Proteins of cultured embryonic rat cortical neurons (rows 1–246 of 1971)

Cortical neurons were taken from embryonic day 18 rats and grown in culture for eight days. The cultures had been transduced with an adeno-associated viral vector carrying either a control construct or a dominant-negative form of ULK1, a kinase that starts autophagy. Both conditions are pooled here to show what these neurons contain overall.

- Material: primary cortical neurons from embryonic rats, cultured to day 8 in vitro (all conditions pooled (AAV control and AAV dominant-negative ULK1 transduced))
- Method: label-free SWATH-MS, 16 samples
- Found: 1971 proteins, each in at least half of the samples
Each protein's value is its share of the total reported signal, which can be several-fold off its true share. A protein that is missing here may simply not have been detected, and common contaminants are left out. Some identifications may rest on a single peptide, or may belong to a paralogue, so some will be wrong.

Tubb3: 2.4%; Ppia: 1.6%; Atp5f1a: 1.6%; Dpysl3: 1.5%; Gapdh: 1.4%; Hspa8: 1.3%; Dpysl2: 0.99%; H4c2: 0.95%; Atp5b: 0.83%; Ywhaz: 0.79%; Fscn1: 0.7%; Ywhag: 0.69%; Prdx2: 0.67%; Cfl1: 0.67%; Ywhae: 0.67%; Eno1: 0.64%; Hsp90ab1: 0.64%; Dpysl5: 0.64%; Eef1a1: 0.64%; Map1b: 0.62%; Tuba1a: 0.61%; Calm1: 0.6%; Eef2: 0.58%; Mdh2: 0.58%; Tubb5: 0.55%; Calr: 0.55%; Hspd1: 0.54%; Mapt: 0.5%; Hsp90aa1: 0.46%; Mdh1: 0.43%.
Crmp1: 0.43%; Gnao1: 0.43%; Pdia3: 0.41%; Vdac1: 0.4%; Aldoa: 0.4%; Ckb: 0.39%; Map2: 0.39%; Slc25a4: 0.39%; Ldha: 0.39%; Uchl1: 0.38%; Vcp: 0.37%; Cct7: 0.35%; Cxadr: 0.35%; Ncam1: 0.34%; Cltc: 0.34%; Prdx1l1: 0.34%; Vdac2: 0.33%; Tkt: 0.33%; Dcx: 0.33%; Cs: 0.32%; Cct4: 0.32%; Gdi1: 0.32%; Rpsa: 0.32%; Taldo1: 0.31%; Cct5: 0.3%; Gap43: 0.3%; Cct3: 0.29%; Mapre1: 0.29%; H2afv: 0.29%; Stxbp1: 0.29%.
Atp6v1a: 0.29%; Dync1h1: 0.28%; Acat2: 0.28%; Vim: 0.28%; Pdia6: 0.28%; Sod1: 0.28%; Idh1: 0.27%; Ywhah: 0.27%; Hspe1: 0.27%; Got2: 0.26%; Uba1: 0.26%; Rps3: 0.26%; Ywhab: 0.26%; Ppib: 0.26%; Ubc: 0.26%; Pfn1: 0.25%; Hnrnpa2b1: 0.25%; Pgk1: 0.25%; Pebp1: 0.25%; Cct8: 0.24%; Tcp1: 0.24%; Rab11b: 0.24%; Atp1a3: 0.24%; Acot7: 0.24%; Atp5po: 0.24%; Ptma: 0.23%; Tpi1: 0.23%; Hspa9: 0.22%; Marcks: 0.22%; Actc1: 0.22%.
Txn1: 0.22%; Acly: 0.21%; Hmgcs1: 0.21%; Hnrnpk: 0.21%; Rhoa: 0.21%; Hnrnpa1: 0.21%; Fabp7: 0.21%; Rtn4: 0.2%; LOC100359563: 0.2%; Psma1: 0.2%; Pcbp2: 0.2%; Gdi2: 0.2%; Ywhaq: 0.2%; F1MA29 (Uncharacterized protein): 0.2%; Canx: 0.2%; Pafah1b1: 0.19%; Ube2n: 0.19%; Atp5c1: 0.19%; Hsp90b1: 0.19%; Eif5a: 0.19%; Hspa5: 0.19%; Ldhb: 0.19%; Cox4i1: 0.18%; Usp5: 0.18%; Impa1: 0.18%; Phb1: 0.18%; Rab7a: 0.18%; Atp1b1: 0.18%; Atp5pb: 0.18%; Gpm6a: 0.18%.
Cct2: 0.18%; Ppp2r1a: 0.17%; Eef1g: 0.17%; Nsf: 0.17%; Glud1: 0.17%; Atat1: 0.17%; Dclk1: 0.17%; Fdps: 0.17%; Tuba4a: 0.17%; Wdr1: 0.17%; Mfge8: 0.17%; Hspa4: 0.17%; Rad23b: 0.16%; Pfn2: 0.16%; Uqcrc2: 0.15%; Eml1: 0.15%; Acat1: 0.15%; Prkar2b: 0.15%; Arpc1a: 0.15%; Rack1: 0.15%; Fkbp1a: 0.15%; Arhgdia: 0.14%; Dbi: 0.14%; Ddx39b: 0.14%; Cct6a: 0.14%; Stmn1: 0.14%; Sptan1: 0.14%; Ak1: 0.14%; A0A0G2K613 (Uncharacterized protein): 0.14%; Sfpq: 0.14%.
Eef1b2: 0.14%; Hnrnpd: 0.13%; Scrn1: 0.13%; Sptbn1: 0.13%; Rufy3: 0.13%; Gars1: 0.13%; Phgdh: 0.13%; Npepps: 0.13%; Akr1a1: 0.13%; Hk1: 0.13%; Psmb5: 0.13%; Fabp5: 0.13%; Add1: 0.13%; Rps12: 0.13%; Dlst: 0.13%; Rpn1: 0.13%; Nme2: 0.12%; Pgls: 0.12%; Psip1: 0.12%; Pafah1b3: 0.12%; Dhcr7: 0.12%; Aco2: 0.12%; Ran: 0.12%; Aars1: 0.12%; Phb2: 0.12%; Idh3a: 0.12%; Apoe: 0.12%; Rps2-ps6: 0.12%; Cap1: 0.11%; Capza2: 0.11%.
Atp6v1b2: 0.11%; Slc25a12: 0.11%; Vapa: 0.11%; Mvd: 0.11%; Capzb: 0.11%; Tardbp: 0.11%; Rps16: 0.11%; Coro1c: 0.11%; Set: 0.11%; Anp32a: 0.11%; rCG_63409: 0.11%; Kpnb1: 0.11%; Psmb1: 0.11%; Ndufs1: 0.11%; Rtn1: 0.11%; Rpl23: 0.11%; Myh10: 0.11%; Lamp1: 0.11%; Park7: 0.11%; Add2: 0.11%; Mtch2: 0.11%; Slc25a5: 0.11%; Aldoc: 0.11%; Pa2g4: 0.11%; Actr3: 0.11%; Uqcrc1: 0.11%; Stip1: 0.11%; Rala: 0.11%; Cox5a: 0.1%; Ap2m1: 0.1%.
Gpi: 0.1%; Hnrnpab: 0.1%; Rab1A: 0.1%; Dctn2: 0.1%; Glul: 0.1%; Khsrp: 0.1%; Hsph1: 0.1%; Nars: 0.1%; Matr3: 0.099%; Slc25a3: 0.099%; Psmb4: 0.097%; Ptges3: 0.096%; Ap2a2: 0.096%; Ppid: 0.096%; Hacd3: 0.096%; Ap2s1: 0.095%; Rps27: 0.095%; Rap1b: 0.095%; Otub1: 0.095%; Gstp1: 0.095%; Hist2h2ab: 0.095%; Eno2: 0.094%; Eif2s1: 0.093%; Fasn: 0.093%; Dnm1l: 0.093%; Lrrc59: 0.091%; Eif4a1: 0.091%; Rps21: 0.091%; Ddah2: 0.091%; Cox6b1: 0.091%.
Kif5c: 0.09%; Actn4: 0.09%; Vps35: 0.09%; Syt1: 0.09%; Hyou1: 0.09%; Gnb2: 0.089%.

The most abundant proteins are dominated by the growing neuronal cytoskeleton: neuron-specific beta-III tubulin, several collapsin response mediator proteins (Dpysl2, Dpysl3, Dpysl5, Crmp1), Map1b, Map2, tau and doublecortin. Doublecortin and the high collapsin response mediator proteins mark young, still-extending neurons, which fits cells at eight days in culture. Glycolytic enzymes, 14-3-3 proteins and mitochondrial ATP synthase subunits also rank high, as expected for a whole-cell lysate. The replicates are repeat runs drawn from only two independent cultures per condition, so they are not independent biological samples.